5'-nucleotidase domain-containing protein 1 (NT5DC1), Homo sapiens (entries 1 to 257 of 772)

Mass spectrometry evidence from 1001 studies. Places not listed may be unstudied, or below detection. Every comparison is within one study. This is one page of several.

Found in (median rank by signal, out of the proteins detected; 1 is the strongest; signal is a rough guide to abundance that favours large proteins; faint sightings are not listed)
* RC-K8 cells; rank 460 of 7800 (1 study)
* prostate tumor orthograft (Homo sapiens with Mus musculus); rank 380 of 3000 (1 study)
* KM12L4a cells; rank 530 of 5600 (1 study)
* SNU-C5 cells (Homo sapiens with Escherichia coli); rank 710 of 9100 (1 study)
* SNU-C5 cells; rank 730 of 8000 (1 study)
* mammary xenograft tumor (Homo sapiens with Mus musculus); rank 750 of 8100 (1 study)
* iPSC-derived retinal pigment epithelium; rank 760 of 7600 (1 study)
* A431/CCKBR cells; rank 570 of 3500 (1 study)
* SCaBER cells; rank 720 of 5400 (1 study)
* lymphoblastoid cells; rank 600 of 3600 (2 studies, 400 to 810)
* HEK293T cells (Homo sapiens with Severe acute respiratory syndrome coronavirus 2); rank 750 of 5200 (1 study)
* hESC-derived organoids; rank 920 of 7200 (1 study)
* femoral artery; rank 660 of 3600 (1 study)
* SK-MEL-28 cells; rank 1200 of 11000 (1 study)
* pancreatic stellate cells; rank 750 of 4200 (1 study)
* MCF7 and T47D cells; rank 990 of 7400 (1 study)
* GP2d cells; rank 910 of 6200 (1 study)
* Flp-In 293 cells; rank 1000 of 7700 (1 study)
* OECM-1 cells; rank 970 of 6700 (1 study)
* intestinal epithelial cell monolayers; rank 900 of 5500 (1 study)
* intestinal organoid monolayers (Homo sapiens with microbial community); rank 980 of 6300 (1 study)
* enteroids; rank 990 of 6300 (1 study)
* SK-MEL-239 cells; rank 860 of 4700 (1 study)
* SKOV3-IP1 cells; rank 1000 of 6300 (1 study)
* pancreatic duct-like organoids; rank 920 of 5200 (2 studies, 150 to 1700)
* giant cell tumor of bone cells; rank 1100 of 7000 (1 study)
* HaCaT cells (Homo sapiens with Human alphaherpesvirus 1); rank 980 of 5800 (1 study)
* HUVEC-CS cells; rank 1000 of 5900 (1 study)
* LS180 cells; rank 1400 of 11000 (1 study)
* SNU-423 cells; rank 1100 of 6600 (1 study)
* mammary epithelial and breast cancer cell lines; rank 910 of 4300 (1 study)
* iPS cells; rank 810 of 3400 (5 studies, 710 to 2300)
* choroid plexus organoids; rank 1100 of 6300 (1 study)
* SD-1 cells; rank 1100 of 5700 (1 study)
* jejunal enteroids; rank 1200 of 6700 (1 study)
* WM239A cells; rank 1200 of 7200 (1 study)
* MO3.13 cells; rank 700 of 2200 (2 studies, 590 to 800)
* 293T cells (Homo sapiens with Severe acute respiratory syndrome coronavirus 2); rank 1300 of 7600 (1 study)
* MDA-MB-468 cells; rank 1100 of 5600 (5 studies, 660 to 1500)
* NALM-6 cells; rank 1300 of 8100 (1 study)
* cervical squamous cell carcinoma cells; rank 1200 of 6300 (1 study)
* U-87 MG cells; rank 1300 of 7400 (3 studies, 820 to 2300)
* prostate cancer organoids; rank 1300 of 7100 (1 study)
* epithelial cells; rank 810 of 2900 (1 study)
* retinal pigment epithelium; rank 1300 of 7100 (1 study)
* stratum corneum; rank 900 of 3500 (1 study)
* SaOS-2 cells; rank 1300 of 7000 (1 study)
* OSU-CLL cells; rank 450 of 840 (1 study)
* ovarian clear cell carcinoma cells; rank 1200 of 6100 (1 study)
* Hep3B2.1-7 cells; rank 1300 of 6600 (1 study)
* Calu-3 cells (Homo sapiens with Severe acute respiratory syndrome coronavirus 2); rank 1400 of 7400 (4 studies, 860 to 1900)
* Panc-1 cells; rank 1200 of 5600 (8 studies, middle half 970 to 1500)
* HFFF2 cells (Homo sapiens with Human betaherpesvirus 5); rank 1300 of 6800 (1 study)
* A431 cells; rank 1300 of 6200 (4 studies, 1200 to 3400)
* QH cells; rank 980 of 3500 (1 study)
* HCCLM3 cells; rank 1300 of 5800 (1 study)
* Ishikawa cells; rank 1200 of 5400 (2 studies, 1100 to 1300)
* white matter; rank 1200 of 5200 (2 studies, 980 to 1400)
* HEK293T cells; rank 1200 of 5400 (44 studies, middle half 960 to 1600)
* LNCaP cells; rank 1300 of 6000 (7 studies, 1100 to 2200)
* SeAx cells; rank 1000 of 3500 (1 study)
* LNCaP AI cells; rank 1400 of 6700 (1 study)
* H1792 cells; rank 920 of 2900 (1 study)
* colon cancer cells; rank 1300 of 6100 (1 study)
* A549-ACE2 cells (Homo sapiens with Severe acute respiratory syndrome coronavirus 2); rank 1300 of 5700 (3 studies, 980 to 1900)
* Huh7 xenograft tumor (Homo sapiens with Mus musculus); rank 1200 of 4400 (1 study)
* 1BR3-hTERT cells; rank 1500 of 7400 (1 study)
* BeWo b30 cells; rank 1100 of 4000 (1 study)
* NCI-H1568 cells; rank 1500 of 7200 (1 study)
* T-REx-293 cells; rank 1500 of 7100 (2 studies, 1100 to 1900)
* OE19 cells; rank 1000 of 3200 (1 study)
* cultured breast cell line; rank 1500 of 6900 (1 study)
* HCT116 cells; rank 1300 of 5300 (33 studies, middle half 1000 to 1500)
* MNT-1 cells; rank 1400 of 5800 (2 studies, 770 to 1900)
* induced pluripotent stem cells; rank 1500 of 7300 (18 studies, middle half 1100 to 2000)
* 293T cells; rank 1300 of 5400 (2 studies, 1300 to 1400)
* U1 cells (Homo sapiens with Human immunodeficiency virus 1); rank 1400 of 6400 (1 study)
* Expi293F cells; rank 1000 of 3400 (1 study)
* colorectal cancer organoids; rank 1400 of 6200 (3 studies, 740 to 2200)
* SEM cells; rank 1600 of 8100 (1 study)
* SW1463 cells; rank 1700 of 8600 (1 study)
* GAMG cells; rank 1500 of 7000 (2 studies, 1400 to 1700)
* urothelial tumor cells; rank 1100 of 3700 (1 study)
* urothelial tumoroids; rank 1100 of 3800 (1 study)
* H9 embryonic stem cells; rank 1300 of 4600 (1 study)
* HPAC cells; rank 1200 of 4300 (2 studies, 1100 to 1400)
* HaCaT cells; rank 1300 of 4900 (6 studies, 900 to 1900)
* A549-ACE2 cells; rank 1400 of 5700 (3 studies, 970 to 2000)
* CD8+ T cell clones; rank 1000 of 2800 (1 study)
* MCF-7 cells; rank 1300 of 4800 (28 studies, middle half 1100 to 1700)
* iPSC-derived myoblasts; rank 1400 of 5700 (1 study)
* AsPC-1 cells; rank 1200 of 4000 (3 studies, 850 to 1700)
* PeTa cells; rank 1200 of 3700 (1 study)
* Caco-2 cells; rank 1300 of 4900 (6 studies, 650 to 1600)
* OE33 cells; rank 1300 of 4600 (2 studies, 990 to 1600)
* BT-474 cells; rank 1500 of 5800 (4 studies, 910 to 2000)
* lung airway cells; rank 760 of 1500 (1 study)
* K029A cells; rank 1600 of 6600 (1 study)
* mural thrombus; rank 830 of 1700 (1 study)
* Caco-2 cells (Homo sapiens with Severe acute respiratory syndrome coronavirus 2); rank 1400 of 5100 (4 studies, 1000 to 2500)
* midbrain organoids; rank 1600 of 6300 (1 study)
* A673 cells; rank 1500 of 5900 (2 studies, 1400 to 1700)
* Flp-In T-REx 293 cells; rank 1800 of 8300 (1 study)
* SKM-1 cells; rank 1600 of 6000 (1 study)
* A549-hACE2 cells (Homo sapiens with Severe acute respiratory syndrome coronavirus 2); rank 1600 of 6700 (1 study)
* H1299 cells; rank 1700 of 7300 (3 studies, 1100 to 2100)
* AGS cells; rank 1500 of 5300 (3 studies, 1100 to 1500)
* primary hepatocytes; rank 1400 of 4900 (3 studies, 1100 to 2200)
* Huh7 cells; rank 1700 of 7400 (8 studies, middle half 1000 to 1900)
* PL-21 cells; rank 1500 of 5700 (1 study)
* HK-2 cells (Homo sapiens with Severe acute respiratory syndrome coronavirus 2); rank 1300 of 4300 (1 study)
* pancreatic cancer cells; rank 1700 of 7000 (2 studies, 1700 to 1800)
* Calu-3 cells; rank 1800 of 7400 (2 studies, 1600 to 1900)
* SK-MEL-2 cells; rank 1700 of 6600 (1 study)
* cultured cancer cells; rank 1900 of 8300 (1 study)
* SK-OV-3 cells; rank 1400 of 4400 (4 studies, 1200 to 1600)
* VCaP cells; rank 1600 of 6300 (2 studies, 1100 to 2200)
* BxPC-3 cells; rank 1200 of 3300 (3 studies, 1000 to 1200)
* KM12 cells; rank 1500 of 5500 (2 studies, 720 to 2400)
* osteosarcoma cells; rank 1700 of 7100 (1 study)
* A549-hACE2 cells; rank 1700 of 6700 (1 study)
* NCI-H2030 cells; rank 1600 of 5600 (2 studies, 1300 to 1800)
* OMM2.5 cells; rank 1200 of 3400 (1 study)
* OCI-AML2 cells; rank 1500 of 5200 (2 studies, 1200 to 1800)
* A549 cells (Homo sapiens with Influenza A virus); rank 1800 of 7100 (4 studies, 1400 to 2500)
* brainstem; rank 1300 of 4000 (1 study)
* A549 cells (Homo sapiens with Simian adenovirus Y25 with Severe acute respiratory syndrome coronavirus 2); rank 1700 of 6400 (1 study)
* EBC-1 cells; rank 1800 of 7100 (1 study)
* N/TERT keratinocytes; rank 1400 of 4700 (1 study)
* SiHa cells (Homo sapiens with Human papillomavirus type 16); rank 1300 of 3900 (1 study)
* Caki-2 cells; rank 1200 of 3300 (1 study)
* fibroblasts (Homo sapiens with human cytomegalovirus); rank 1700 of 6600 (1 study)
* jejunal enterocytes; rank 1700 of 6200 (1 study)
* OCI-AML5 cells; rank 1600 of 5900 (1 study)
* JeKo-1 cells; rank 1600 of 5500 (1 study)
* U937 cells; rank 1600 of 5800 (5 studies, 740 to 2100)
* nasal epithelium ALI culture; rank 1400 of 4300 (1 study)
* HepaRG cells; rank 1000 of 2200 (3 studies, 960 to 1500)
* MIA PaCa-2 cells; rank 1700 of 6100 (9 studies, middle half 1300 to 2200)
* tear fluid; rank 1200 of 3100 (4 studies, 1100 to 1600)
* DU145 cells; rank 1700 of 6200 (2 studies, 1200 to 2200)
* HT-29 cells; rank 1900 of 7500 (5 studies, 1200 to 2400)
* Jurkat cells; rank 1700 of 5900 (18 studies, middle half 1400 to 1800)
* A549 cells; rank 1700 of 6300 (26 studies, middle half 1500 to 1900)
* nasal epithelium ALI culture (Homo sapiens with Severe acute respiratory syndrome coronavirus 2); rank 1400 of 4300 (1 study)
* cholangiocytes; rank 1900 of 7500 (1 study)
* H441 cells; rank 1900 of 7700 (2 studies, 1400 to 2400)
* tonsil; rank 1500 of 5000 (1 study)
* HEK293 cells; rank 1700 of 6000 (47 studies, middle half 1400 to 2100)
* HMC3 cells; rank 2000 of 8200 (1 study)
* NBL-S cells; rank 1400 of 3900 (1 study)
* Panc 10.05 cells; rank 1600 of 5500 (1 study)
* T2 cells; rank 1500 of 4700 (1 study)
* glioblastoma cells; rank 1800 of 7200 (3 studies, 460 to 1900)
* right ventricle myocardium; rank 1100 of 2600 (1 study)
* fibroblasts (Homo sapiens with Murine respirovirus); rank 1900 of 7300 (1 study)
* SW620 cells; rank 1800 of 6500 (5 studies, 1400 to 3300)
* MDA-MB-415 cells; rank 1400 of 4000 (1 study)
* RCC4 cells; rank 1800 of 6300 (1 study)
* LM3 cells; rank 1600 of 5300 (1 study)
* ACHN cells; rank 1300 of 3400 (1 study)
* Huh1 cells; rank 1700 of 5900 (2 studies, 1500 to 1900)
* SU.86.86 cells; rank 2000 of 7900 (1 study)
* A549 cells (Homo sapiens with Influenza B virus); rank 1600 of 5300 (1 study)
* granulosa cells; rank 1500 of 4600 (3 studies, 1400 to 2200)
* thymus; rank 1200 of 3100 (1 study)
* MelJuSo cells; rank 1800 of 6700 (1 study)
* HEK293 Flp-In cells; rank 2000 of 8400 (1 study)
* Ramos cells; rank 1500 of 4500 (5 studies, 900 to 1800)
* JHOC-5 cells; rank 1900 of 6900 (2 studies, 1400 to 2300)
* C1R cells; rank 1100 of 2200 (1 study)
* jejunal mucosa; rank 1800 of 6400 (1 study)
* pancreas; rank 1800 of 6200 (3 studies, 1600 to 2400)
* embryonic stem cells; rank 1900 of 7200 (5 studies, 1300 to 2200)
* SUM159PT cells; rank 1700 of 5600 (5 studies, 1100 to 2700)
* U2OS cells; rank 1700 of 5900 (16 studies, middle half 1400 to 2400)
* SW480 cells; rank 2000 of 7900 (5 studies, 940 to 4800)
* memory T cells; rank 1700 of 5500 (1 study)
* A549 cells (Homo sapiens with Severe acute respiratory syndrome coronavirus 2); rank 1500 of 4100 (4 studies, 1300 to 1800)
* KG-1a cells; rank 1800 of 6000 (1 study)
* LS174T cells; rank 1600 of 4700 (2 studies, 1200 to 1900)
* left ventricle myocardium; rank 1200 of 2700 (1 study)
* Patu-T cells; rank 1200 of 2800 (1 study)
* RKO cells; rank 1800 of 5900 (7 studies, 1300 to 2600)
* cartilage chondrocytes; rank 1300 of 3100 (1 study)
* substantia nigra; rank 1700 of 5200 (1 study)
* tumor interstitial fluid; rank 1100 of 2200 (1 study)
* peripheral blood mononuclear cells; rank 1800 of 6100 (4 studies, 1200 to 2300)
* 1321N1 cells; rank 2400 of 11000 (1 study)
* MAST109 cells; rank 2200 of 8700 (1 study)
* placenta barrier model; rank 2000 of 7000 (1 study)
* glioma stem cells; rank 2000 of 7000 (3 studies, 1800 to 4000)
* KM12SM cells; rank 1900 of 6700 (1 study)
* Caki-1 cells; rank 1200 of 2800 (2 studies, 1100 to 1400)
* SNU-387 cells; rank 1900 of 6300 (2 studies, 1800 to 2000)
* gastric cancer cell lines; rank 2100 of 7500 (1 study)
* colon organoids; rank 1800 of 5400 (2 studies, 1700 to 1800)
* osteoblasts; rank 2000 of 7100 (1 study)
* EGI-1 cells; rank 1800 of 5800 (1 study)
* podocytes; rank 1300 of 2900 (1 study)
* pancreatic tumor; rank 2200 of 8200 (2 studies, 1200 to 3200)
* LM2 cells; rank 2100 of 7400 (1 study)
* dental pulp stem cells; rank 1600 of 4400 (1 study)
* testis; rank 1800 of 5700 (1 study)
* trophectoderm-like cells; rank 2200 of 8600 (1 study)
* HMy2.C1R cells; rank 2100 of 7700 (1 study)
* A549 cells (Homo sapiens with Human adenovirus C serotype 5); rank 1800 of 5600 (1 study)
* GSC456 glioblastoma stem cells; rank 2000 of 7000 (1 study)
* 92-1 cells; rank 1300 of 2900 (1 study)
* Huh7 cells (Homo sapiens with SARS coronavirus); rank 2000 of 6500 (1 study)
* VL-17A cells; rank 1900 of 6100 (1 study)
* T-ALL cells; rank 1700 of 4800 (2 studies, 1000 to 2400)
* BT-549 cells; rank 2100 of 7000 (3 studies, 1700 to 2100)
* bone marrow plasma cells; rank 1700 of 4900 (2 studies, 1600 to 1800)
* infrarenal aorta; rank 1200 of 2300 (1 study)
* neural stem cells; rank 2300 of 8400 (2 studies, 1500 to 3000)
* OCI cells; rank 1300 of 2900 (1 study)
* H1688 cells; rank 1200 of 2200 (1 study)
* ACH-3P cells; rank 1300 of 2600 (1 study)
* MOLM-13 cells; rank 1900 of 5800 (3 studies, 1800 to 1900)
* skin; rank 1800 of 5200 (3 studies, 1500 to 2100)
* HFFF2 cells; rank 2000 of 6700 (1 study)
* naive T cells; rank 1800 of 5400 (1 study)
* lymphoma cell lines; rank 2400 of 9100 (1 study)
* HPNE cells; rank 1800 of 4900 (1 study)
* MM.1S cells; rank 1900 of 5600 (8 studies, middle half 1800 to 2300)
* HFFF-TERT fibroblasts (Homo sapiens with human cytomegalovirus); rank 1900 of 5800 (1 study)
* EA.hy926 cells; rank 2200 of 7900 (2 studies, 1600 to 2900)
* esophagus; rank 2000 of 6000 (1 study)
* Merkel cell carcinoma xenograft tumor (Homo sapiens with Mus musculus); rank 2600 of 11000 (1 study)
* LS1034 cells; rank 2300 of 7900 (1 study)
* THP-1 cells (Homo sapiens with Semliki Forest virus); rank 1800 of 4900 (1 study)
* Mast97 cells; rank 2400 of 8700 (1 study)
* MM6 cells; rank 2000 of 5900 (1 study)
* low-grade serous ovarian cancer cells; rank 1500 of 3400 (1 study)
* pericytes; rank 2100 of 6500 (1 study)
* MEL202 R625G-DEG cells; rank 2300 of 7900 (1 study)
* WaGa cells (Homo sapiens with Merkel cell polyomavirus); rank 1700 of 4200 (1 study)
* RS4;11 cells; rank 2000 of 5800 (1 study)
* DAOY cells; rank 2000 of 5900 (2 studies, 1900 to 2100)
* chronic lymphocytic leukemia cells; rank 1600 of 3800 (3 studies, 1100 to 1800)
* HCC1937 cells; rank 1700 of 4100 (1 study)
* iPSC-derived cardiomyocyte differentiation culture; rank 1700 of 4400 (1 study)
* NCH82 cells; rank 1300 of 2600 (1 study)
* stem cell-derived cerebral organoids; rank 1900 of 5600 (1 study)
* renal proximal tubular epithelial cells (Homo sapiens with BK polyomavirus); rank 2300 of 7500 (1 study)
* T cells; rank 1600 of 4000 (5 studies, 1100 to 2100)
* A549-ACE2 cells (Homo sapiens with Severe acute respiratory syndrome-related coronavirus); rank 2000 of 5700 (1 study)
* articular chondrocytes; rank 2200 of 7200 (1 study)
* hematopoietic stem cells; rank 1500 of 3500 (1 study)
* bronchoalveolar lavage fluid; rank 1100 of 1800 (1 study)
* prostate cancer cells; rank 2400 of 8400 (2 studies, 720 to 4100)
* MDA-MB-436 cells; rank 1100 of 1600 (1 study)
* CD8+ T cells; rank 1400 of 2900 (1 study)
* kidney cortex; rank 2100 of 6200 (1 study)
* adipocytes; rank 1600 of 3700 (2 studies, 1500 to 1700)
* OV81.2 cells; rank 2200 of 7200 (1 study)